## Arabidopsis thaliana Aquaporin TIP1-1 (TIP1-1)

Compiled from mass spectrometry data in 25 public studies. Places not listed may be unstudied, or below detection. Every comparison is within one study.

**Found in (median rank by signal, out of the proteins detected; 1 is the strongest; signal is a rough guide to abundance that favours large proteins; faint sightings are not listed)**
* seedling; rank 500 of 4300 (9 studies, middle half 360 to 2000)
* shoot; rank 650 of 5200 (4 studies, 210 to 2100)
* leaf; rank 580 of 3100 (5 studies, 180 to 910)
* rosette; rank 1000 of 4600 (2 studies, 970 to 1100)
* whole plant; rank 1200 of 4600 (4 studies, 190 to 3900)
* root; rank 1500 of 7100 (4 studies, 91 to 2500)

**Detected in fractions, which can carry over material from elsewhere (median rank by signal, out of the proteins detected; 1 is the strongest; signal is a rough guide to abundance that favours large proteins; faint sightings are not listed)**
* inflorescence, nuclei-enriched extract; rank 130 of 3200 (1 study)

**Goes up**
* 10 mM KNO3 vs 1 mM KNO3, in Col-0 wild type [roots of 11-day-old Arabidopsis thaliana seedlings]: 2.6x (n=4)
* 10 mM KNO3 vs 1 mM KNO3, in anac mutant [roots of 11-day-old Arabidopsis thaliana seedlings]: 2.2x (n=3)

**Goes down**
* ciaf1-1 mutant vs wild type Col-0 [leaves of mature rosette of Arabidopsis thaliana]: 1.3x (n=2)
* lon1-1 mutant vs wild type Col-0 [8-day-old dark-grown seedlings of Arabidopsis thaliana]: 2.1x (n=3)
* var1-1 mutant vs wild type, under cold stress at 12 °C [whole Arabidopsis thaliana plants]: 5.7x (n=3)
* nitrogen starvation vs control with nitrogen, in atg7 knockout [Arabidopsis thaliana plants]: 2x (n=4)